SRRM2 Serine/arginine repetitive matrix 2 in Macaca mulatta

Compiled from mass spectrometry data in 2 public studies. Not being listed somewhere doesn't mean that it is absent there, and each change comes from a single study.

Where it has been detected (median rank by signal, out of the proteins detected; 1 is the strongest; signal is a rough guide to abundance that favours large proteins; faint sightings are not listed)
- thymus; rank 1100 of 6800 (1 study)
- fallopian tube; rank 1400 of 6400 (1 study)
- ovary; rank 1200 of 4400 (1 study)
- spleen; rank 1500 of 6400 (1 study)
- pituitary gland; rank 1600 of 7200 (1 study)
- pancreas; rank 1400 of 5300 (1 study)
- lung; rank 1600 of 6200 (1 study)
- skin of back; rank 1700 of 5300 (1 study)
- facial skin; rank 1400 of 3400 (1 study)
- duodenum; rank 1800 of 5900 (1 study)
- uterus; rank 1800 of 4800 (1 study)
- stomach; rank 2200 of 6600 (1 study)
- cecum; rank 2200 of 6500 (1 study)
- kidney; rank 2400 of 5900 (1 study)
- liver; rank 2200 of 4900 (1 study)
- ileocecum; rank 2300 of 5300 (1 study)
- femoral artery; rank 2000 of 3500 (1 study)
- frontal pole; rank 2600 of 6000 (1 study)
- thyroid gland; rank 2300 of 5000 (1 study)
- superior temporal gyrus; rank 2600 of 6000 (1 study)
- supramarginal gyrus; rank 2700 of 6200 (1 study)
- hippocampus; rank 2900 of 5800 (1 study)
- hypothalamus; rank 3000 of 6100 (1 study)
- aortic arch; rank 2800 of 4800 (1 study)

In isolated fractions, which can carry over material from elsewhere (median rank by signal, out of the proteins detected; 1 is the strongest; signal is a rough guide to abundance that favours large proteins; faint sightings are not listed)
- prefrontal cortex, heat-stable fraction; rank 340 of 1200 (1 study)